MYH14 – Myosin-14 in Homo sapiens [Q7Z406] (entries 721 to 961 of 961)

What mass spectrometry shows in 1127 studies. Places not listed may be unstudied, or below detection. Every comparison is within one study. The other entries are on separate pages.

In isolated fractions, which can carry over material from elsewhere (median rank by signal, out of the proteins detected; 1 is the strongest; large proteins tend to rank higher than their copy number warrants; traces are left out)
breast adipose tissue, extracellular vesicles	#430 of 2300 (1 study)
Jurkat cells, extracellular vesicles	#360 of 1600 (1 study)
cerebral cortex, microvessels	#720 of 6100 (1 study)
MDA-MB-468 cells, culture medium	#470 of 2400 (1 study)
fibroblasts, nucleus (Homo sapiens with Murine respirovirus)	#770 of 6600 (1 study)
virions (Human betaherpesvirus 5 with Homo sapiens)	#500 of 2800 (1 study)
BxPC-3 cells, culture medium	#490 of 2600 (1 study)
seminal plasma, extracellular vesicles	#470 of 2200 (1 study)
retina, RIPA buffer extract	#670 of 4600 (1 study)
fibroblasts, nucleus	#820 of 6600 (1 study)
MDA-MB-231 cells, extracellular vesicles	#450 of 1900 (1 study)
Man-13 embryonic stem cells, culture medium	#490 of 2300 (1 study)
HEK293T cells, FUS droplets	#510 of 2400 (1 study)
lung, soluble fraction	#500 of 2300 (1 study)
HUVEC, culture medium	#590 of 3100 (1 study)
retina, lysis buffer extract	#740 of 4400 (1 study)
IMR-90 cells, insoluble fraction	#1000 of 7300 (1 study)
MOLM-14 cells, extracellular vesicles	#650 of 2800 (1 study)
HEK293 cells, soluble fraction	#850 of 4200 (1 study)
rhabdomyosarcoma cells, membranes	#880 of 4500 (1 study)
U2OS cells, mitochondria	#610 of 2100 (1 study)
virions (Zaire ebolavirus with Homo sapiens)	#770 of 3300 (1 study)
COLO 205 cells, culture medium	#640 of 2200 (1 study)
HT-29 cells, culture medium	#640 of 2200 (1 study)
U2OS cells, microtubule-enriched residue	#730 of 2800 (1 study)
U2OS cells, mitochondrial membranes	#830 of 3600 (1 study)
HEK293T cells, REEP5-positive ER membrane vesicles	#870 of 3700 (1 study)
angular gyrus, Sarkosyl-soluble fraction	#940 of 4000 (1 study)
KE-37 cells, centrosomes	#820 of 3000 (1 study)
fibroblasts, organelles (Homo sapiens with Murine respirovirus)	#1200 of 6700 (1 study)
iPSC-derived astrocytes, culture medium	#860 of 3100 (1 study)
LNCaP cells, extracellular vesicles	#960 of 3800 (1 study)
fibroblasts, organelles	#1300 of 6700 (1 study)
angular gyrus, sarkosyl-insoluble fraction	#1400 of 7500 (1 study)
PNT2 cells, membranes	#890 of 3000 (1 study)
HEK293T cells, microsomes	#1400 of 6400 (1 study)
LAPC-4 cells, extracellular vesicles	#1300 of 5600 (1 study)
MDA-MB-231 cells, cytosol	#1200 of 4200 (1 study)
metastatic melanoma tissue, extracellular vesicles	#1400 of 6000 (1 study)

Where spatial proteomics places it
cytosol	U2OS cells, NCI-H2009 cells, HEK293 cells, SGBS preadipocytes, A549 cells
endoplasmic reticulum	MRC-5 cells, HFFF2 cells, SGBS adipocytes

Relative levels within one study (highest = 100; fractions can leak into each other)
stomach cancer cell lines 100, large intestine cancer cell lines 86, breast cancer cell lines 56, thyroid cancer cells 44, down to autonomic ganglia cancer cell lines 14
HCC70 cells 100, HCC1937 cells 73, MCF7 cells 63, HCC1954 cells 53, down to HCC1187 cells 29
HCC1937 cells 100, SUM185PE cells 83, MDA-MB-468 cells 40, MDA-MB-453 cells 40, down to MDA-MB-231 cells 23
hepatocytes 100, hepatic stellate cells 88, Kupffer cells 37, liver sinusoidal endothelial cells 16
HT-29 cells 100, RKO cells 13, induced pluripotent stem cells 11
KOPN-8 cells cell surface 100, REH cells cell surface 82
NB4 cells 100, ML-2 cells 98, RS4;11 cells 92, MM1 cells 91, down to Kasumi-1 cells 24
RPMI-7951 cells 100, G-361 cells 60, SK-MEL-3 cells 46, SK-MEL-1 cells 30, down to A375 cells 25
BE-13 cells 100, TALL-104 cells 94, KOPN-8 cells 77, MOLT-14 cells 71, down to HPB-ALL cells 28
TT cells 100, SU.86.86 cells 56, COR-L24 cells 54, KYSE-270 cells 12
lung alveoli 100, fibroblastic foci 13, mature scar 7
Caco-2 cells membranes 100, PNT2 cells membranes 11, SK-BR-3 cells membranes 8
NUGC cells 100, HFE cells 19, MKN cells 3
RPE1 cells 100, HCT116 cells 87, U2OS cells 87, HEK293T cells 52
Hep3B cells 100, HuH-1 cells 93, HepG2 cells 70, HuH-6 cells 54, down to PH5CH hepatocytes 1
MCF7 cells 100, BLM cells 30, SK-MEL-147 cells 18, NCI-H1975 cells 14, down to NCI-H2030 cells 7
AsPC-1 cells 100, HPAC cells 82, SW1990 cells 64, Panc 10.05 cells 29, down to MIA PaCa-2 cells 2
Hep3B cells 100, HuH-1 cells 94, HepG2 cells 70, Huh-6 cells 54, down to PH5CH cells 1
CaOV3 cells 100, ES-2 cells 17, NIH:OVCAR-3 cells 16, JHOC-5 cells 14, down to OVSAHO cells 5
MCF-12F cells mitochondria 100, MDA-MB-231 cells mitochondria 98, T47D cells mitochondria 29
terminal ileum 100, proximal colon 48, distal colon 44

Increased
22Rv1 prostate cancer cells vs benign RWPE-1 cells, both in MEM, in human 22Rv1 prostate cancer cells vs human RWPE-1 benign prostate epithelial cells: 2.1-fold (n=3)
gefitinib (48 h) vs untreated, both with control siRNA, in human A431 epidermoid carcinoma cells: 1.5-fold (n=3)
gefitinib (48 h) vs untreated, both with BCL6 siRNA, in human A431 epidermoid carcinoma cells: 1.3-fold (n=3)
bleomycin (60 ug/mL, 72 h) vs DMSO control, in human A549 lung adenocarcinoma cells: 1.6-fold (n=5)
SARS-CoV-2 infection (24 h) vs uninfected, in human A549-ACE2 cells: 1.3-fold (n=2)
about 26 weeks vs about 20 weeks of gestation, in albumin-depleted amniotic fluid from pregnant women: 1.4-fold (n=7)
100 µM paraquat (24 h) vs untreated, in primary human brain microvascular endothelial cells expanded in culture: 3.3-fold (n=3)
SARS-CoV-2 infection (24 h) vs mock, in human Calu-3 cells: 1.8-fold (n=3)
schizophrenia patient-derived vs healthy control-derived, in cerebral organoids (35-40 days in vitro) differentiated from human induced pluripotent stem cells: 1.3-fold (n=8)
differentiated cells vs stem cells, in differentiated epithelial cells of human colon organoids grown in vitro vs stem cells of human colon organoids grown in vitro: 2.4-fold (n=3)
goblet cells vs stem cells, in goblet cells of human colon organoids grown in vitro vs stem cells of human colon organoids grown in vitro: 1.6-fold (n=3)
IKKα knockout vs wild type, in human colorectal cancer patient-derived organoid cells: 1.6-fold (n=3)
leader vs follower subpopulation, in conditioned medium of human H1299 leader subpopulation cells vs conditioned medium of human H1299 follower subpopulation cells: 2.7-fold (n=4)
rosiglitazone vs solvent control, in adipocytes differentiated in culture from stromal vascular fraction cells of human subcutaneous adipose tissue: 1.8-fold (n=7)
embryoid body differentiation vs undifferentiated stem cells, in embryoid bodies differentiated from human H9 embryonic stem cells vs human H9 embryonic stem cells: 1.3-fold (n=3)
embryoid body differentiation vs undifferentiated stem cells, in embryoid bodies differentiated from human HS980 embryonic stem cells vs human HS980 embryonic stem cells: 1.5-fold (n=3)
neoplastic parenchyma vs histologically healthy acinar parenchyma, in microdissected parenchymal regions of pancreas from pancreatic ductal adenocarcinoma patients: 2.3-fold (n=9)
5 µM FRB44 vs untreated, in patient-derived GNS166 glioma stem cells cultured as adherent neural stem cell cultures: 1.9-fold (n=4)
5 µM FRB56 vs untreated, in patient-derived GNS166 glioma stem cells cultured as adherent neural stem cell cultures: 1.8-fold (n=4)
TGFB1 (10 ng/mL, 48 h) vs untreated, in human HCCLM3 hepatocellular carcinoma cells: 2-fold (n=3)
CSC-enriched spheroids in serum-free 3D culture vs adherent parental cells in serum-containing medium, in human HCT116 colorectal cancer cells: 2.6-fold (n=3)
GTPBP8 knockout vs wild type, in mitochondria isolated from human HEK293 cells: 3.4-fold (n=3)
ATP5F1B knockout vs wild type, in human HEK293 cells: 2.4-fold (n=3)
chronic heat stress 39 °C for 4 days vs 37 °C, wild type, in human HEK293T cells: 1.7-fold (n=3)
chronic heat stress 39 °C for 4 days vs 37 °C, Hsp90α knockout, in human HEK293T cells: 2-fold (n=3)
chronic heat stress 39 °C for 4 days vs 37 °C, Hsp90β knockout, in human HEK293T cells: 1.6-fold (n=3)
vaccinia virus infection (18 h) vs mock, in human HFFF-TERT fibroblasts, cell-surface glycoprotein enrichment: 2.9-fold (n=2)
25 µM mitragynine (24 h) vs DMSO vehicle, in human HT-29 colorectal adenocarcinoma cells: 1.7-fold (n=5)
MERS-CoV infection (24 h) vs mock, in human Huh7 hepatoma cells: 1.5-fold (n=3)
serum starvation (0.01% FBS, 1 day) vs complete medium, in proliferative early-passage human IMR90 lung fibroblasts: quantified only in Starvation (n=3)
FAM134A/B/C triple knockout vs wild type, in day-12 induced neurons derived from human H9 embryonic stem cells: 1.3-fold (n=3)
FAM134A/B/C and TEX264 quadruple knockout vs wild type, in day-12 induced neurons derived from human H9 embryonic stem cells: 1.3-fold (n=3)
iPSC 201B7 vs parental dermal fibroblasts, in human induced pluripotent stem cells 201B7 vs human dermal fibroblasts HDF1388 in culture: quantified only in iPSC (n=3)
pro-fibrotic conditions (no bFGF, higher seeding density) vs control (bFGF), in decellularized extracellular matrix deposited by iPSC-derived cardiac fibroblasts: 3.2-fold (n=3)
day 60 vs day 5 of maturation, wild type, in human iPSC-derived cardiomyocytes: 3.6-fold (n=3)
day 60 vs day 5 of maturation, cTnC D65A mutant, in human iPSC-derived cardiomyocytes: 8.3-fold (n=3)
day 17 of differentiation vs day 0, in human induced pluripotent stem cells differentiated into keratinocytes in culture: 17-fold (n=5)
day 13 of differentiation vs day 0 iPSCs, in human Ff-I01 iPSCs differentiated into hepatocyte-like cells in 2D culture: 1.9-fold (n=3)
day 17 of differentiation vs day 0 iPSCs, in human Ff-I01 iPSCs differentiated into hepatocyte-like cells in 2D culture: 3.7-fold (n=2)
day 21 of differentiation vs day 0 iPSCs, in human Ff-I01 iPSCs differentiated into hepatocyte-like cells in 2D culture: 6.2-fold (n=3)
basal-out suspension culture vs Matrigel culture, both in differentiation medium for 6 days, in human jejunal enteroids derived from adult stem cells: 1.7-fold (n=4)
apical-out suspension culture vs Matrigel culture, both in differentiation medium for 6 days, in human jejunal enteroids derived from adult stem cells: 3.5-fold (n=4)
PMA vs untreated, in SNORD127-inactivated cells, in human K562 cells with SNORD127 gene inactivated: 2-fold (n=3)
PMA vs untreated, in SNORD91A-inactivated cells, in human K562 cells with SNORD91A gene inactivated: 2.1-fold (n=4)
chromophobe renal cell carcinoma tumour vs adjacent healthy kidney tissue, in adjacent non-tumour kidney tissue from patients with chromophobe renal cell carcinoma: 14-fold (n=10)
hepatocellular carcinoma tumor vs adjacent non-tumor tissue, in liver tissue from patients with hepatocellular carcinoma: 1.5-fold (n=124)
severe alcohol-related hepatitis vs healthy liver, in RIPA-soluble protein fraction of human liver tissue: 5.8-fold (n=11)
alcohol-related cirrhosis vs healthy liver, in RIPA-soluble protein fraction of human liver tissue: 2.6-fold (n=11)
severe alcohol-related hepatitis vs alcohol-related cirrhosis, in RIPA-soluble protein fraction of human liver tissue: 2.3-fold (n=12)
10 nM R1881 vs ethanol vehicle, in human LNCaP cells grown in charcoal-stripped serum medium: 1.6-fold (n=3)
palbociclib (7 days) vs DMSO, in serum-containing medium, in human MDA-MB-231 breast cancer cells: 1.7-fold (n=2)
palbociclib (7 days) vs DMSO, serum-free medium for the last 24 h, in human MDA-MB-231 breast cancer cells: 1.5-fold (n=3)
palbociclib (7 days) vs DMSO, in serum-free culture medium of human MDA-MB-231 breast cancer cells: 2.3-fold (n=3)
pancreatic ductal adenocarcinoma vs normal, in formalin-fixed paraffin-embedded pancreas tissue from people: 5.7-fold (n=9)
day 59 duct-like organoids vs day 13 pancreatic progenitors, in pancreatic cells differentiated in vitro from human embryonic stem cell line HUES8: 2.2-fold (n=3)
long-term zinc treatment vs untreated, in human PC-3 prostate cancer cells: 4.5-fold (n=3)
day 3 vs day 0 of neuronal induction, 2D culture, in human ReNcell neural stem cells differentiated into neurons: 1.5-fold (n=2)
day 8 vs day 0 of neuronal induction, 2D culture, in human ReNcell neural stem cells differentiated into neurons: 1.4-fold (n=2)
day 18 vs day 0 of neuronal induction, 2D culture, in human ReNcell neural stem cells differentiated into neurons: 1.3-fold (n=2)
BAP1 overexpression vs control, after syncytiotrophoblast differentiation, in syncytiotrophoblasts differentiated in culture from human trophoblast stem cells: 2-fold (n=3)
Sertoli cell only syndrome vs obstructive azoospermia with normal spermatogenesis, in formalin-fixed paraffin-embedded testis biopsies from men with azoospermia: 1.8-fold (n=9)
MVA infection (12 h) vs mock-infected (12 h), in PMA-differentiated human THP-1 macrophages: 1.4-fold (n=2)
MVA infection with cytosine arabinoside (12 h) vs mock-infected (12 h), in PMA-differentiated human THP-1 macrophages: 1.4-fold (n=2)
BAP1 overexpression vs control, in trophoblast organoids derived from human trophoblast stem cells: 1.8-fold (n=3)
H2O2 (20 min) vs untreated, in chromatin fraction of human U2OS cells: 2.5-fold (n=4)

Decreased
EBV infection (4 days) vs uninfected, in primary B cells isolated from human peripheral blood and cultured: 1.6-fold (n=3)
EBV infection (7 days) vs uninfected, in primary B cells isolated from human peripheral blood and cultured: 1.6-fold (n=3)
EBV infection (14 days) vs uninfected, in primary B cells isolated from human peripheral blood and cultured: 1.7-fold (n=3)
EBV infection (28 days) vs uninfected, in primary B cells isolated from human peripheral blood and cultured: 1.5-fold (n=3)
3D culture vs 2D culture, in human C3A hepatocellular carcinoma cells: 1.9-fold (n=3)
day 43 vs day 0 of differentiation, in human cerebral organoids derived from stem cells: 1.7-fold (n=4)
day 70 vs day 0 of differentiation, in human cerebral organoids derived from stem cells: 1.9-fold (n=4)
day 120 vs day 0 of differentiation, in human cerebral organoids derived from stem cells: 2.2-fold (n=4)
cortical organoids (BrainPhys medium) vs undifferentiated iPSCs, in 10-week cortical organoids differentiated from human induced pluripotent stem cells vs human induced pluripotent stem cells (UCLiOO017-A-1 line): 5.4-fold (n=3)
120 days of differentiation vs undifferentiated stem cells, in human neocortex-derived neuroepithelial stem cell cultures: 19-fold (n=2)
3D bioreactor vs 2D plate culture, exomeres, in conditioned medium of human DiFi colorectal cancer cells: 2.5-fold (n=3)
invasive carcinoma vs FOXJ1-negative epithelium, in laser-microdissected epithelial cells from human fallopian tube lesions and high-grade serous carcinoma: 3-fold (n=6)
V8 protease (24 h) vs vehicle control, in culture medium of human HaCaT keratinocytes: 7.1-fold (n=5)
gefitinib-resistant HCC827/GR vs parental HCC827, in human HCC827 lung adenocarcinoma cells: quantified only in HCC827 parental (n=3)
cysteine-free medium vs complete medium (24 h), in human HEK293T cells: 1.8-fold (n=4)
DMAG-17 (3 days) vs untreated, in proliferative early-passage human IMR90 lung fibroblasts: 1.9-fold (n=3)
day 2 vs day 0 of neuronal differentiation, in H9 human embryonic stem cells differentiating into induced neurons by NGN2 induction: 1.5-fold (n=2)
day 4 vs day 0 of neuronal differentiation, in H9 human embryonic stem cells differentiating into induced neurons by NGN2 induction: 2.1-fold (n=2)
day 6 vs day 0 of neuronal differentiation, in H9 human embryonic stem cells differentiating into induced neurons by NGN2 induction: 2.5-fold (n=2)
day 8 vs day 0 of neuronal differentiation, in H9 human embryonic stem cells differentiating into induced neurons by NGN2 induction: 3.3-fold (n=2); this study has 2 more such comparisons
lesional vs non-lesional skin of psoriasis patients, in laser-microdissected inner epidermis (excluding stratum corneum) of human skin biopsies: 3.8-fold (n=8)
lesional psoriasis skin vs healthy control skin, in laser-microdissected inner epidermis (excluding stratum corneum) of human skin biopsies: 6.4-fold (n=8)
passage 0 vs day 17 of differentiation, in human induced pluripotent stem cells differentiated into keratinocytes in culture: 6-fold (n=5)
1000 nM PTN vs untreated, in human iPSC-derived microglia-like cells: 1.5-fold (n=4)
day 14 of neuronal differentiation vs undifferentiated iPSCs, in human KOLF2.1J iPSCs differentiated into neurons in culture: 1.6-fold (n=5)
day 21 of neuronal differentiation vs undifferentiated iPSCs, in human KOLF2.1J iPSCs differentiated into neurons in culture: 1.8-fold (n=5)
day 28 of neuronal differentiation vs undifferentiated iPSCs, in human KOLF2.1J iPSCs differentiated into neurons in culture: 1.9-fold (n=5)
day 7 of differentiation vs day 0 iPSCs, in human Ff-I01 iPSCs differentiated into hepatocyte-like cells in 2D culture: 2.1-fold (n=3)
day 9 of differentiation vs day 0 iPSCs, in human Ff-I01 iPSCs differentiated into hepatocyte-like cells in 2D culture: 1.5-fold (n=3)
chronic BRAF-inhibitor resistant vs parental, both DMSO-treated, in human K029A melanoma cells: 2.3-fold (n=3)
ATP6V1E1 knockdown vs non-targeting control, in lysosomes isolated by Lyso-IP from human K562 CRISPRi cells (total lysosomal extract): 1.7-fold (n=3)
day 34 vs day 22 of differentiation, in kidney organoids differentiated from human induced pluripotent stem cells: 1.5-fold (n=3)
LNCaP prostate cancer cells vs benign RWPE-1 cells, both in MEM, in human LNCaP prostate cancer cells vs human RWPE-1 benign prostate epithelial cells: 2.2-fold (n=3)
idiopathic pulmonary fibrosis vs control, in lung tissue biopsies from adult patients: 2-fold (n=11)
lung tumor vs normal tumor-adjacent tissue, in lung tissue of non-small cell lung cancer patients: 3.2-fold (n=25)
idiopathic pulmonary fibrosis vs non-ILD control, in soluble protein fraction of human lung tissue: 2.1-fold (n=5)
fibrotic honeycomb airways vs non-fibrotic control airways, in airway cells laser-microdissected from human lung tissue sections: 1.9-fold (n=6)
co-culture with neural progenitor cells vs spheroids alone, in human MCF-7 breast cancer cells FACS-sorted from 3D spheroids: 1.4-fold (n=4)
long-term estrogen-deprived (LTED) vs parental, both serum-starved and unstimulated, in human MCF7 breast cancer cells: 1.9-fold (n=3)
tamoxifen-resistant (TAMR) vs parental, both serum-starved and unstimulated, in human MCF7 breast cancer cells: 1.9-fold (n=3)
long-term estrogen-deprived (LTED) cells in their own estrogen-free medium vs parental cells in normal medium, in human MCF7 breast cancer cells: 1.7-fold (n=3)
tamoxifen-resistant (TAMR) cells with 4-hydroxytamoxifen vs parental cells in normal medium, in human MCF7 breast cancer cells: 2.2-fold (n=3)
long-term estrogen deprivation vs parental regular medium, in human MCF7 breast cancer cells: 1.6-fold (n=3)
100 nM crenolanib vs DMSO control, in extracellular vesicles secreted by human MOLM-14 acute myeloid leukemia cells: 1.4-fold (n=3)
10 nM crenolanib plus 50 nM HPI-1 vs DMSO control, in extracellular vesicles secreted by human MOLM-14 acute myeloid leukemia cells: 1.3-fold (n=3)
MEK inhibitor (72 h) vs DMSO, in human high-grade serous ovarian cancer cells: 3.5-fold (n=3)
PC3 prostate cancer cells vs benign RWPE-1 cells, both in MEM, in human PC3 prostate cancer cells vs human RWPE-1 benign prostate epithelial cells: 2.2-fold (n=3)
KSFM vs MEM culture medium in RWPE-1 cells, in human RWPE-1 benign prostate epithelial cells: 1.6-fold (n=3)
10 µM TBBPA vs DMSO (8 days), in in vitro differentiated human SGBS adipocytes: 1.7-fold (n=4)
10-fold excess cysteine vs complete medium (24 h), in human SKBR3 cells: 1.7-fold (n=3)
psoriatic lesional skin vs healthy skin, in skin biopsies of human volunteers and psoriasis patients: 1.8-fold (n=5)
primary ciliary dyskinesia vs cystic fibrosis on elexacaftor/tezacaftor/ivacaftor therapy, in sputum of adults and adolescents: 1.6-fold (n=29)
8 days vs 0 min of differentiation, in human pluripotent stem cells differentiating into cerebral organoids: 1.3-fold (n=4)
SW620 vs SW480 cells, in human SW620 colorectal adenocarcinoma cells vs human SW480 colorectal adenocarcinoma cells: 2.1-fold (n=3)
chronic vs acute stimulation at day 8, in in vitro stimulated primary human T cells: 2-fold (n=3)
Sjögren's syndrome dry eye vs healthy subjects, in tear fluid collected on Schirmer strips from human adults: 5.7-fold (n=6)
Semliki Forest virus infection vs mock, in human THP-1 cells: 3.9-fold (n=4)
miR-141 overexpression vs scrambled control, in human WPMY-1 prostate stromal cells: 2.4-fold (n=3)

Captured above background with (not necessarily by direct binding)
CD9-TurboID vs cytosolic TurboID, 30 min biotin, in streptavidin pull-downs of biotinylated proteins from CD9-knockout human A549 lung epithelial cells: quantified only in CD9 uninfected 30 min (n=3)
StcE E447D pull-down vs unenriched lysate, in StcE E447D mucin pull-downs from human Capan-2 pancreatic cancer cell lysate vs human Capan-2 pancreatic cancer cell lysate: 17-fold (n=3)
3xFLAG-AMBRA1 pull-down vs 3xFLAG alone, both with pevonedistat, in anti-FLAG pull-downs from human CHLA-06 atypical teratoid rhabdoid tumor cells: 5.4-fold (n=5)
IL-23alpha co-IP vs empty vector, both UV-irradiated, in co-immunoprecipitates from transfected human cells: 2.7-fold (n=3)
Sid bait pull-down vs resin without bait, untreated cells, in Sid-bait resin pull-downs from human cultured cells: 8.4-fold (n=3)
anti-Protrudin immunoprecipitation vs no-antibody control, in immunoprecipitates from DSP-crosslinked human HCT116 cells: 2.4-fold (n=3)
ZC3H4-TurboID pull-down vs wild-type control pull-down, in streptavidin pull-downs from human HCT116 cells: 7.2-fold (n=5)
GFP-METTL9 pull-down vs GFP alone, in GFP-Trap pull-downs from human HEK-293 T-REx Flp-In cells: quantified only in GFP-METTL9 (n=3)
anti-GFP vs anti-IgG pull-down, cells expressing GFP, in immunoprecipitates from human HEK293T cells: 3.4-fold (n=3)
anti-GFP vs anti-IgG pull-down, cells expressing mRFP-Q74 and GFP, in immunoprecipitates from human HEK293T cells: 2.4-fold (n=3)
MCP-BEL1-VP16x2 pull-down vs unfused MCP pull-down, in anti-FLAG pull-downs from human HEK293T cells expressing dCas9 and a CXCR4-targeting gRNA: quantified only in BEL1-VP16x2 (n=4)
MCP-VP16x2-BEL1 pull-down vs unfused MCP pull-down, in anti-FLAG pull-downs from human HEK293T cells expressing dCas9 and a CXCR4-targeting gRNA: quantified only in VP16x2-BEL1 (n=4)
MCP-E1A-HSF1-MLLx3 pull-down vs unfused MCP pull-down, in anti-FLAG pull-downs from human HEK293T cells expressing dCas9 and a CXCR4-targeting gRNA: quantified only in E1A-HSF1-MLLx3 (n=4)
MCP-VIRF2-ICP4-11-MLLx3 pull-down vs unfused MCP pull-down, in anti-FLAG pull-downs from human HEK293T cells expressing dCas9 and a CXCR4-targeting gRNA: quantified only in VIRF2-ICP4-MLLx3 (n=4)
His-VHHp62 pull-down vs beads without VHHp62, in anti-His magnetic bead pull-downs from lysates of human Huh7 cells: 2.1-fold (n=3)
anti-EZH2 pull-down vs IgG control, in immunoprecipitates from human LM MEL45 melanoma cells: quantified only in EZH2 IP (n=3)
MFN2 pull-down vs IgG control pull-down, in wild-type cells, in anti-MFN2 immunoprecipitations from human MShef11 embryonic stem cells vs anti-IgG control immunoprecipitations from human MShef11 embryonic stem cells: 7.6-fold (n=3)
StcE E447D pull-down vs unenriched lysate, in StcE E447D mucin pull-downs from human SK-BR-3 breast cancer cell lysate vs human SK-BR-3 breast cancer cell lysate: 56-fold (n=3)
Flag-Tet2CD pull-down vs empty vector pull-down, in anti-FLAG pull-downs from human SW480 colon cancer cells: 2.4-fold (n=3, technical repeats)
Flag-Tet2CD pull-down vs empty vector pull-down, in anti-FLAG pull-downs from human SW620 colon cancer cells: 2.5-fold (n=3, technical repeats)
APEX2-ULK1 wild type vs APEX2 alone, both tethered to mitochondria, in APEX2 proximity-labelling streptavidin pull-downs from human U2OS Flp-In T-REx cells expressing mitochondria-anchored FRB-FIS1: 3.5-fold (n=3)
APEX2-ULK1-K46I vs APEX2 alone, both tethered to mitochondria, in APEX2 proximity-labelling streptavidin pull-downs from human U2OS Flp-In T-REx cells expressing mitochondria-anchored FRB-FIS1: 3.5-fold (n=3)

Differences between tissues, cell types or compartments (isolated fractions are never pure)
amniotic mesenchymal stem cell medium vs amniotic epithelial cell medium, in Homo sapiens culture medium: quantified only in hAMSC medium (n=3)
density fraction 7 (mitochondria-enriched EVs) vs fraction 4 (endo-lysosomal-enriched EVs), in extracellular vesicles isolated by density gradient from postmortem brain tissue of individuals with Alzheimer's disease: 1.6-fold higher (n=8)
nucleus vs cytosol, resting cells, in Homo sapiens CD4+ T cells: 5.8-fold lower (n=3)
membrane/organelle fraction vs cytosol, resting cells, in Homo sapiens CD4+ T cells: 4-fold lower (n=3)
supermeres vs extracellular vesicle pellet, 2D culture, in conditioned medium of human DiFi colorectal cancer cells: 2.6-fold lower (n=3)
exomeres vs extracellular vesicle pellet, 3D culture, in conditioned medium of human DiFi colorectal cancer cells: 4.9-fold lower (n=3)
supermeres vs extracellular vesicle pellet, 3D culture, in conditioned medium of human DiFi colorectal cancer cells: 2.1-fold lower (n=3)
embryonic stem cells vs foreskin fibroblasts, in Homo sapiens: quantified only in hESCs (n=3)
fibroblastic focus vs adjacent alveoli, in Homo sapiens: 6.5-fold lower (n=6)
fibroblastic foci vs IPF alveoli, in laser-capture microdissected formalin-fixed lung tissue from humans: 8.8-fold lower (n=12)
fibroblasts vs iPSCs, in Homo sapiens: 1.7-fold lower (n=3)
immortalized HCMEC/D3 cells vs primary HBMVEC, in Homo sapiens: 2.7-fold higher (n=3)
HepG2 cells vs PH5CH hepatocytes, in Homo sapiens: 110-fold higher (n=3)
HT-29 cells vs iPSCs, in Homo sapiens: 9-fold higher (n=3)
HUVECs vs iPSCs, in Homo sapiens: 2.2-fold higher (n=3)
KURAMOCHI vs OVSAHO cells, in Homo sapiens: 2.1-fold higher (n=6)
KURAMOCHI vs CAOV3 cells, in Homo sapiens: 7-fold lower (n=6)
CD44-negative GLAST-negative oligodendrocyte-like cells vs CD44-positive GLAST-positive astrocyte-like cells, in sorted cells of the IDH1-mutant astrocytoma-derived line LGG275 after growth factor withdrawal: 2.1-fold lower (n=3)
liver sinusoidal endothelial cells vs hepatocytes, in Homo sapiens: 6.1-fold lower (n=3)
low-density vs normal-density neutrophils, both from G-CSF-treated donors, in Homo sapiens: 3.7-fold lower (n=6)
MCF-7 vs HEK293 cells, in Homo sapiens: 8.5-fold higher (n=3)
ductal organoids vs exocrine tissue, in Homo sapiens: 2.9-fold higher (n=2)
stroma vs tumor epithelium, in Homo sapiens: 3.1-fold lower (n=15)
tumor cell compartment vs stroma compartment, primary tumor, in Homo sapiens: 7.7-fold higher (n=12)
white matter vs cortex in control brain, in laser-microdissected formalin-fixed post-mortem human brain tissue: 8.4-fold higher (n=3)

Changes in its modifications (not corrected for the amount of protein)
S1969 phosphorylation (Q7Z406): lapatinib (24 h) vs DMSO, in human OE19 oesophageal adenocarcinoma cells: 1.6-fold higher (n=3)
S1969 phosphorylation (Q7Z406): cisplatin for 24 h vs untreated, V5 control cells, in human OVCAR5 ovarian cancer cells: 1.5-fold higher (n=4)
S1969 phosphorylation (Q7Z406): cisplatin for 24 h vs untreated, V5-CT45 cells, in human OVCAR5 ovarian cancer cells: 1.8-fold higher (n=4)
S1969 phosphorylation (Q7Z406): ETC-159 (56 h) vs vehicle, in orthotopic xenograft tumours of human HPAF-II pancreatic cancer cells in NSG mice: 1.6-fold higher (n=5)
S1983 phosphorylation (Q7Z406): ETC-159 (56 h) vs vehicle, in orthotopic xenograft tumours of human HPAF-II pancreatic cancer cells in NSG mice: 1.5-fold higher (n=5)
S45 phosphorylation (Q7Z406): 10% serum (10 min) vs untreated, in human ML-1 cells: 3.6-fold lower (n=4)
T1462 phosphorylation (Q7Z406): 10% serum (10 min) vs untreated, in human DLD-1 cells: 4.2-fold lower (n=4)
T1462 phosphorylation (Q7Z406): MRTX1257 (72 h) vs DMSO, in human NCI-H358 lung cancer cells: 2.2-fold higher (n=4)
T155 and/or Y162 phosphorylation (Q7Z406): 2 µM rosiglitazone vs solvent control, in differentiated human SGBS adipocytes at day 12: 1.6-fold higher (n=4)